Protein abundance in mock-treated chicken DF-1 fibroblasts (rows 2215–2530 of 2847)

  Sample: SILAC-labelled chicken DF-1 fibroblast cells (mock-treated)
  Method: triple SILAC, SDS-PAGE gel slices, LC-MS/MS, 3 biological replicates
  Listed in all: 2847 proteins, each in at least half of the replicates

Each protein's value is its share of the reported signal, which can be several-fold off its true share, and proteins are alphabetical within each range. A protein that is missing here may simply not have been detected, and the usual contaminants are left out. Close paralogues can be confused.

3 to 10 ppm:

| gene or accession | protein |
| --- | --- |
| AFAP1 | Actin filament-associated protein 1 |
| APIP | Methylthioribulose-1-phosphate dehydratase |
| ARHGEF6 | Rho guanine nucleotide exchange factor 6 |
| ATG4B | Cysteine protease ATG4B |
| ATG7 | Ubiquitin-like modifier-activating enzyme ATG7 |
| CCDC43 | Coiled-coil domain-containing protein 43 |
| CDC73 | Parafibromin |
| CFAP20 | Cilia- and flagella-associated protein 20 |
| CNOT10 | CCR4-NOT transcription complex subunit 10 |
| CSNK1E | Casein kinase I isoform epsilon |
| EXOC8 | Exocyst complex component 8 |
| FAM210A | Protein FAM210A |
| FECH | Ferrochelatase, mitochondrial |
| FUT11 | GDP-fucose protein O-fucosyltransferase 4 |
| GLYR1 | Cytokine-like nuclear factor N-PAC |
| GNAI1 | Guanine nucleotide-binding protein G(i) subunit alpha-1 |
| HCCS | Holocytochrome c-type synthase |
| JMJD6 | Bifunctional arginine demethylase and lysyl-hydroxylase JMJD6 |
| LAMTOR3 | Ragulator complex protein LAMTOR3 |
| MINPP1 | Multiple inositol polyphosphate phosphatase 1 |
| MTERF3 | Transcription termination factor 3, mitochondrial |
| NADSYN1 | Glutamine-dependent NAD(+) synthetase |
| NHLRC2 | NHL repeat-containing protein 2 |
| NP_001001778.3 | CKLF-like MARVEL transmembrane domain-containing protein 3 |
| NP_001004407.1 | glycophorin-C |
| NP_001006134.2 | ubiquitin carboxyl-terminal hydrolase 4 |
| NP_001006202.1 | negative elongation factor B |
| NP_001006222.2 | Golgi SNAP receptor complex member 1 |
| NP_001006240.2 | TGF-beta-activated kinase 1 and MAP3K7-binding protein 1 |
| NP_001006253.2 | PEST proteolytic signal-containing nuclear protein |
| NP_001006274.2 | cytoskeleton-associated protein 2 |
| NP_001006341.2 | calcium homeostasis endoplasmic reticulum protein |
| NP_001006396.2 | WD repeat-containing protein 43 |
| NP_001006502.1 | NADH dehydrogenase [ubiquinone] 1 beta subcomplex subunit 8, mitochondrial precursor |
| NP_001007889.1 | elongin-C |
| NP_001012560.2 | protein O-glucosyltransferase 1 precursor |
| NP_001012586.1 | cleavage stimulation factor subunit 3 |
| NP_001012855.2 | adaptin ear-binding coat-associated protein 2 |
| NP_001012901.2 | brain mitochondrial carrier protein 1 |
| NP_001025224.1 | large ribosomal subunit protein mL48 |
| NP_001025756.2 | acylamino-acid-releasing enzyme |
| NP_001026067.1 | ras-related GTP-binding protein C |
| NP_001026212.3 | tRNA (adenine(58)-N(1))-methyltransferase non-catalytic subunit TRM6 |
| NP_001026540.2 | F-box-like/WD repeat-containing protein TBL1XR1 |
| NP_001026566.1 | set1/Ash2 histone methyltransferase complex subunit ASH2 |
| NP_001026619.2 | alpha-methylacyl-CoA racemase |
| NP_001026620.2 | ribosome biogenesis protein BRX1 homolog |
| NP_001026678.3 | transmembrane protein 65 |
| NP_001026719.3 | lysosomal acid phosphatase precursor |
| NP_001034383.2 | squalene synthase |
| NP_001034391.1 | gem-associated protein 2 |
| NP_001072971.1 | YEATS domain-containing protein 4 |
| NP_001074352.1 | ubiquitin-conjugating enzyme E2 G1 |
| NP_001091106.1 | NADH dehydrogenase [ubiquinone] 1 alpha subcomplex subunit 5 |
| NP_001107598.1 | cytochrome c oxidase assembly protein COX15 homolog |
| NP_001165357.1 | ragulator complex protein LAMTOR5 |
| NP_001185536.2 | glycosyltransferase 8 domain-containing protein 1 |
| NP_001185569.1 | dynactin subunit 5 isoform 2 |
| NP_001186249.2 | exocyst complex component 4 |
| NP_001186347.3 | activator of 90 kDa heat shock protein ATPase homolog 2 |
| NP_001186366.2 | zinc finger C3HC-type protein 1 |
| NP_001186374.1 | conserved oligomeric Golgi complex subunit 5 |
| NP_001186426.4 | protein disulfide isomerase CRELD2 precursor |
| NP_001244270.2 | secernin-3 |
| NP_001264333.1 | l-isoaspartyl protein carboxyl methyltransferase, like isoform 2 precursor |
| NP_001264353.2 | ubiquitin-conjugating enzyme E2 variant 3 |
| NP_001264438.1 | cytochrome c oxidase subunit VIa polypeptide 1 isoform 1 |
| NP_001264444.2 | protein NipSnap homolog 1 |
| NP_001264470.1 | PSME3-interacting protein |
| NP_001264487.2 | transport and Golgi organization protein 1 homolog precursor |
| NP_001264496.2 | lysophospholipase-like protein 1 |
| NP_001264499.2 | putative hydroxypyruvate isomerase |
| NP_001264557.2 | ceroid-lipofuscinosis neuronal protein 6 |
| NP_001264613.1 | F-box/LRR-repeat protein 8 |
| NP_001264642.1 | ras-related protein Rab-24 |
| NP_001264725.1 | transcription initiation factor TFIID subunit 9B |
| NP_001264786.1 | kinetochore protein Spc25 |
| NP_001264847.1 | 5-deoxynucleotidase HDDC2 |
| NP_001264990.1 | isobutyryl-CoA dehydrogenase, mitochondrial |
| NP_001264998.1 | ribosomal RNA small subunit methyltransferase NEP1 |
| NP_001265053.1 | mitochondrial pyruvate carrier 2 |
| NP_001269310.1 | mitochondrial amidoxime-reducing component 1 |
| NP_001289022.1 | protein FAM136A |
| NP_001289036.1 | cytochrome c oxidase subunit NDUFA4 |
| NP_001289055.1 | U6 snRNA-associated Sm-like protein LSm6 isoform 2 |
| NP_001289124.1 | mitochondrial import inner membrane translocase subunit Tim13 |
| NP_001292090.3 | E3 ubiquitin-protein ligase listerin |
| NP_001353263.2 | selenide, water dikinase 3 |
| NP_001376260.1 | protein O-GlcNAcase |
| NP_001376376.2 | rho GTPase-activating protein 31 |
| NP_001376575.1 | sorting nexin-18 |
| NP_001383030.1 | transformer-2 protein homolog beta isoform 2 |
| NP_001383210.1 | serine/threonine-protein kinase TAO3 isoform 2 |
| NP_001383927.1 | homeobox protein engrailed-1 |
| NP_001384224.1 | nucleolar protein 56 isoform 3 |
| NP_989969.3 | follistatin-related protein 1 precursor |
| OTUD6B | Deubiquitinase OTUD6B |
| P13914 | Arylamine N-acetyltransferase, pineal gland isozyme NAT-3 |
| PPP1R12A | Protein phosphatase 1 regulatory subunit 12A |
| PRRX1 | Paired mesoderm homeobox protein 1 |
| QSOX1 | Sulfhydryl oxidase 1 |
| RB1 | Retinoblastoma-associated protein |
| REL | Proto-oncogene c-Rel |
| SIGMAR1 | Sigma non-opioid intracellular receptor 1 |
| STRBP | Spermatid perinuclear RNA-binding protein |
| TOM1 | Target of Myb1 membrane trafficking protein |
| UPRT | Uracil phosphoribosyltransferase homolog |
| VMA21 | Vacuolar ATPase assembly integral membrane protein VMA21 |
| WLS | Protein wntless homolog |
| XP_001231333.4 | peptidyl-prolyl cis-trans isomerase C |
| XP_001231410.3 | E3 ubiquitin-protein ligase TRIM7 |
| XP_001231650.1 | pre-mRNA-splicing factor 38B |
| XP_001231914.3 | probable bifunctional dTTP/UTP pyrophosphatase/methyltransferase protein isoform X2 |
| XP_001232120.1 | exocyst complex component 1 isoform X8 |
| XP_001232418.2 | endoplasmic reticulum aminopeptidase 1 |
| XP_001232780.3 | NADH dehydrogenase [ubiquinone] iron-sulfur protein 8, mitochondrial |
| XP_001232942.4 | beta-2-syntrophin |
| XP_001234697.3 | peroxisomal membrane protein PEX14 |
| XP_003640374.2 | protein SCO2 homolog, mitochondrial |
| XP_003641319.5 | cleavage and polyadenylation specificity factor subunit 7 |
| XP_003642373.3 | E3 ubiquitin-protein ligase TRIM47 |
| XP_003642968.2 | non-lysosomal glucosylceramidase |
| XP_004934641.2 | ubiquitin-associated and SH3 domain-containing protein A isoform X1 |
| XP_004937598.2 | protein phosphatase 1 regulatory subunit 3A |
| XP_004938594.1 | ATP-dependent (S)-NAD(P)H-hydrate dehydratase isoform X5 |
| XP_004941154.1 | ADP-ribose pyrophosphatase, mitochondrial isoform X3 |
| XP_004942445.2 | MARVEL domain-containing protein 1 |
| XP_004946237.2 | protein Njmu-R1 isoform X3 |
| XP_004947925.1 | peptidyl-prolyl cis-trans isomerase E |
| XP_015127981.1 | exosome complex component RRP46 |
| XP_015128477.1 | N-alpha-acetyltransferase 40 isoform X3 |
| XP_015128751.2 | cytochrome c oxidase subunit 5B, mitochondrial |
| XP_015128784.2 | glucose-6-phosphatase 3 |
| XP_015129796.3 | AP-2 complex subunit sigma |
| XP_015131496.2 | serine/threonine-protein kinase PRP4 homolog isoform X1 |
| XP_015132976.1 | adenosine 5-monophosphoramidase HINT2 isoform X1 |
| XP_015135181.2 | cytoplasmic dynein 2 heavy chain 1 isoform X2 |
| XP_015135382.2 | conserved oligomeric Golgi complex subunit 1 isoform X1 |
| XP_015135587.2 | pumilio homolog 3 isoform X1 |
| XP_015139098.2 | interferon-induced, double-stranded RNA-activated protein kinase isoform X2 |
| XP_015139879.3 | egl nine homolog 1 |
| XP_015140747.1 | synaptic functional regulator FMR1 isoform X5 |
| XP_015140800.1 | transmembrane protein 192 isoform X2 |
| XP_015141010.1 | sec1 family domain-containing protein 2 isoform X2 |
| XP_015141608.2 | triokinase/FMN cyclase |
| XP_015142390.2 | arylsulfatase A isoform X2 |
| XP_015142685.4 | tetratricopeptide repeat protein 17 isoform X1 |
| XP_015143150.1 | melanoma inhibitory activity protein 2 isoform X6 |
| XP_015143692.2 | dnaJ homolog subfamily B member 12 isoform X1 |
| XP_015144221.1 | calcium homeostasis modulator protein 2 |
| XP_015144248.4 | 39S ribosomal protein L43, mitochondrial |
| XP_015144800.1 | ribulose-phosphate 3-epimerase isoform X1 |
| XP_015146784.1 | malonyl-CoA-acyl carrier protein transacylase, mitochondrial |
| XP_015147705.2 | integrin alpha-11 isoform X4 |
| XP_015148410.1 | transcriptional regulator QRICH1 isoform X2 |
| XP_015149544.1 | RNA-binding protein 27 isoform X3 |
| XP_015151264.1 | myosin heavy chain, cardiac muscle isoform isoform X1 |
| XP_015152064.1 | ubiquitin-conjugating enzyme E2 C |
| XP_015152166.1 | cyclin-D1-binding protein 1 isoform X4 |
| XP_015152235.2 | 1-phosphatidylinositol 4,5-bisphosphate phosphodiesterase gamma-1 isoform X6 |
| XP_015152940.3 | deoxyguanosine kinase, mitochondrial |
| XP_015153662.1 | lathosterol oxidase |
| XP_015154137.1 | secretory carrier-associated membrane protein 3 |
| XP_015154640.2 | striatin-interacting protein 1 isoform X3 |
| XP_015155323.2 | tRNA-dihydrouridine(47) synthase |
| XP_015155689.3 | growth arrest and DNA damage-inducible proteins-interacting protein 1 isoform X1 |
| XP_015156781.2 | serine protease HTRA2, mitochondrial isoform X3 |
| XP_015156816.2 | probable N-acetyltransferase camello |
| XP_024998200.2 | aurora kinase A isoform X2 |
| XP_024999554.2 | neuron navigator 1 isoform X7 |
| XP_025000362.1 | ubiquitin-conjugating enzyme E2 R2 isoform X2 |
| XP_025001454.2 | peptidyl-prolyl cis-trans isomerase FKBP11 |
| XP_025002642.1 | DCN1-like protein 5 isoform X3 |
| XP_025003377.2 | LSM8 homolog, U6 small nuclear RNA associated isoform X1 |
| XP_025003960.1 | 1-phosphatidylinositol 4,5-bisphosphate phosphodiesterase gamma-1 |
| XP_025004526.2 | probable arginine--tRNA ligase, mitochondrial isoform X2 |
| XP_025010406.1 | polypeptide N-acetylgalactosaminyltransferase 4 |
| XP_040502188.1 | E3 ubiquitin-protein ligase ARIH2 isoform X2 |
| XP_040503012.1 | nucleotide exchange factor SIL1 isoform X4 |
| XP_040504227.1 | golgin subfamily A member 3 isoform X2 |
| XP_040504720.1 | E3 ubiquitin-protein ligase RING2-A-like |
| XP_040505484.1 | WASH complex subunit 4 isoform X2 |
| XP_040505843.2 | NADPH:adrenodoxin oxidoreductase, mitochondrial isoform X12 |
| XP_040506004.1 | 28S ribosomal protein S17, mitochondrial isoform X1 |
| XP_040506560.1 | ELKS/Rab6-interacting/CAST family member 1 isoform X1 |
| XP_040506763.1 | disks large-associated protein 4 isoform X3 |
| XP_040506874.2 | brefeldin A-inhibited guanine nucleotide-exchange protein 2 isoform X2 |
| XP_040507488.1 | DNA polymerase beta isoform X3 |
| XP_040509082.1 | pre-rRNA 2-O-ribose RNA methyltransferase FTSJ3 isoform X1 |
| XP_040509279.1 | ORM1-like protein 3 isoform X2 |
| XP_040510832.1 | signal transducer and activator of transcription 6 isoform X4 |
| XP_040512530.1 | nucleolar protein 6 isoform X2 |
| XP_040512771.1 | THO complex subunit 6 homolog isoform X1, partial |
| XP_040513127.2 | mitochondrial fission 1 protein |
| XP_040513198.1 | NADH dehydrogenase [ubiquinone] 1 beta subcomplex subunit 11, mitochondrial |
| XP_040513228.1 | transmembrane protein 147 |
| XP_040519009.1 | adenosylhomocysteinase 3 isoform X6 |
| XP_040521742.1 | armadillo repeat-containing protein 10 isoform X3 |
| XP_040522226.1 | protein SON isoform X5 |
| XP_040552523.1 | probable leucine--tRNA ligase, mitochondrial |
| XP_040553214.1 | cancer-related nucleoside-triphosphatase isoform X1 |
| XP_040553512.1 | ras-related protein Rab-4A isoform X3 |
| XP_040554444.1 | cleavage and polyadenylation specificity factor subunit 3 isoform X3 |
| XP_040554479.1 | baculoviral IAP repeat-containing protein 6 isoform X11 |
| XP_040554514.1 | COMM domain-containing protein 1 isoform X4 |
| XP_040555447.1 | wolframin isoform X2 |
| XP_040556838.1 | alpha-(1,6)-fucosyltransferase isoform X1 |
| XP_040557229.1 | serine/threonine-protein kinase MRCK beta isoform X10 |
| XP_040558944.1 | actin filament-associated protein 1-like 2 isoform X18 |
| XP_040559041.1 | centrosomal protein of 55 kDa isoform X2 |
| XP_040560739.1 | WD repeat-containing protein 47 |
| XP_040560927.1 | eEF1A lysine and N-terminal methyltransferase |
| XP_040562107.1 | inactive tyrosine-protein kinase PEAK1 isoform X2 |
| XP_046754187.1 | cullin-5 isoform X2 |
| XP_046754243.1 | transcription initiation factor IIB isoform X3 |
| XP_046754685.1 | 60S ribosomal export protein NMD3 isoform X2 |
| XP_046754780.1 | retinal rod rhodopsin-sensitive cGMP 3,5-cyclic phosphodiesterase subunit delta isoform X2 |
| XP_046754817.1 | guanine nucleotide-binding protein subunit beta-4 |
| XP_046755327.1 | N-lysine methyltransferase SETD6 isoform X2 |
| XP_046756249.1 | mitogen-activated protein kinase 9 isoform X1 |
| XP_046756347.1 | C-terminal binding protein-like isoform X2 |
| XP_046757978.1 | SRSF protein kinase 2 isoform X5 |
| XP_046758249.1 | rab GTPase-binding effector protein 1 isoform X4 |
| XP_046758699.1 | transmembrane protein 126A |
| XP_046759129.1 | peptidyl-prolyl cis-trans isomerase H isoform X2 |
| XP_046759328.1 | synaptobrevin homolog YKT6 isoform X1 |
| XP_046759560.1 | microtubule-actin cross-linking factor 1 isoform X18 |
| XP_046759986.1 | integrator complex subunit 3 isoform X3 |
| XP_046760309.1 | SWI/SNF-related matrix-associated actin-dependent regulator of chromatin subfamily E member 1 isoform X4 |
| XP_046760341.1 | SWI/SNF-related matrix-associated actin-dependent regulator of chromatin subfamily D member 2 isoform X2 |
| XP_046761656.1 | ras GTPase-activating protein 1 isoform X2 |
| XP_046762141.1 | DNA-directed RNA polymerase II subunit RPB7 isoform X1 |
| XP_046763748.1 | peroxisomal membrane protein PMP34 isoform X3 |
| XP_046768620.1 | oxysterol-binding protein-related protein 8 isoform X7 |
| XP_046775221.1 | focal adhesion kinase 1 isoform X1 |
| XP_046778870.1 | gasdermin-E isoform X4 |
| XP_046783534.1 | ran-binding protein 9 isoform X1 |
| XP_046793812.1 | GDP-mannose 4,6 dehydratase isoform X4 |
| XP_046794036.1 | serine/threonine-protein phosphatase 4 regulatory subunit 1 isoform X22 |
| XP_046794750.1 | serine hydrolase-like protein 2 isoform X2 |
| XP_046794778.1 | DNA-directed RNA polymerases I and III subunit RPAC1 isoform X3 |
| XP_046795095.1 | trafficking protein particle complex subunit 12 isoform X2 |
| XP_046795101.1 | neuroblastoma-amplified sequence isoform X3 |
| XP_046795209.1 | SR-related and CTD-associated factor 8 isoform X3 |
| XP_046796037.1 | protein transport protein Sec24B isoform X3 |
| XP_046796500.1 | cohesin subunit SA-2 isoform X7 |
| XP_046796983.1 | PHD finger protein 6 isoform X2 |
| XP_046797103.1 | uncharacterized protein LOC100857197 isoform X4 |
| XP_046797745.1 | cleavage and polyadenylation specificity factor subunit 2 isoform X1 |
| XP_046798576.1 | phospholipase DDHD1 isoform X6 |
| XP_046798797.1 | coiled-coil domain-containing protein 6 isoform X2 |
| XP_046798887.1 | ectonucleoside triphosphate diphosphohydrolase 1 isoform X7 |
| XP_046798940.1 | TATA-binding protein-associated factor 172 isoform X2 |
| XP_046799651.1 | pyruvate dehydrogenase kinase, isozyme 1 isoform X1 |
| XP_046799810.1 | ras-associated and pleckstrin homology domains-containing protein 1 isoform X4 |
| XP_046799843.1 | SEC14 domain and spectrin repeat-containing protein 1 isoform X2 |
| XP_046799886.1 | protein mono-ADP-ribosyltransferase PARP14 |
| XP_046800631.1 | sterol O-acyltransferase 1 isoform X5 |
| XP_046800832.1 | oxysterol-binding protein-related protein 9 isoform X5 |
| XP_414188.1 | ER membrane protein complex subunit 8 |
| XP_414332.4 | protein bicaudal D homolog 2 isoform X3 |
| XP_414352.1 | monoacylglycerol lipase ABHD6 isoform X2 |
| XP_414385.3 | mitochondrial potassium channel |
| XP_414400.2 | mitochondrial carnitine/acylcarnitine carrier protein isoform X1 |
| XP_414452.3 | cullin-associated NEDD8-dissociated protein 1 |
| XP_414533.3 | vesicle transport protein SEC20 |
| XP_414627.5 | thioredoxin domain-containing protein 15 |
| XP_414755.3 | dynein axonemal assembly factor 5 |
| XP_414797.1 | 28 kDa heat- and acid-stable phosphoprotein |
| XP_414798.1 | protein BUD31 homolog |
| XP_415498.1 | prostaglandin E synthase 2 isoform X1 |
| XP_415788.2 | inactive C-alpha-formylglycine-generating enzyme 2 isoform X1 |
| XP_415871.6 | protein phosphatase 1E isoform X1 |
| XP_417041.3 | conserved oligomeric Golgi complex subunit 3 isoform X1 |
| XP_417077.3 | vacuolar protein-sorting-associated protein 36 |
| XP_417082.2 | conserved oligomeric Golgi complex subunit 6 |
| XP_417136.3 | mitochondrial intermediate peptidase isoform X1 |
| XP_417327.3 | microtubule-associated proteins 1A/1B light chain 3A |
| XP_417337.1 | peroxisomal membrane protein 4 |
| XP_417438.3 | helicase with zinc finger domain 2 |
| XP_417479.3 | engulfment and cell motility protein 2 isoform X4 |
| XP_418246.6 | gamma-interferon-inducible lysosomal thiol reductase isoform X1 |
| XP_418337.3 | protein virilizer homolog |
| XP_418679.1 | replication protein A 14 kDa subunit |
| XP_419059.4 | lysophosphatidylcholine acyltransferase 1 isoform X1 |
| XP_419226.5 | gamma-glutamyl hydrolase |
| XP_419491.1 | equilibrative nucleoside transporter 1 |
| XP_419824.3 | ubiquinone biosynthesis O-methyltransferase, mitochondrial isoform X2 |
| XP_420142.8 | U3 small nucleolar RNA-associated protein 14 homolog A isoform X1 |
| XP_420183.3 | alpha-galactosidase A |
| XP_420643.5 | la-related protein 7 isoform X1 |
| XP_420717.3 | OCIA domain-containing protein 1 |
| XP_420792.4 | cell growth-regulating nucleolar protein |
| XP_420858.2 | charged multivesicular body protein 3 |
| XP_421253.1 | pinin |
| XP_421294.1 | SNW domain-containing protein 1 |
| XP_421324.4 | thyroid receptor-interacting protein 11 |
| XP_421329.3 | golgin subfamily A member 5 |
| XP_421597.1 | ferroptosis suppressor protein 1 |
| XP_421667.3 | ribonuclease P protein subunit p30 |
| XP_421753.2 | survival of motor neuron-related-splicing factor 30 |
| XP_421814.4 | EEF1A lysine methyltransferase 2 isoform X1 |
| XP_422008.2 | peptidyl-prolyl cis-trans isomerase G |
| XP_422748.2 | eukaryotic translation initiation factor 4E type 2 isoform X4 |
| XP_422785.3 | 39S ribosomal protein L47, mitochondrial isoform X1 |
| XP_423597.2 | EKC/KEOPS complex subunit TPRKB |
| XP_423856.7 | tetratricopeptide repeat protein 38 |
| XP_424015.3 | wiskott-Aldrich syndrome protein family member 2 |
| XP_424600.1 | THUMP domain-containing protein 1 |
| XP_424610.3 | ketimine reductase mu-crystallin isoform X1 |
| XP_425908.2 | MAU2 chromatid cohesion factor homolog |
| XP_426371.3 | aldehyde dehydrogenase family 3 member B1 |
| XP_428110.5 | gigaxonin isoform X1 |
| YP_010037842.1 | cytochrome c oxidase subunit I (mitochondrion) |
| YP_010037844.1 | ATP synthase F0 subunit 8 (mitochondrion) |
| YP_010037849.1 | NADH dehydrogenase subunit 4 (mitochondrion) |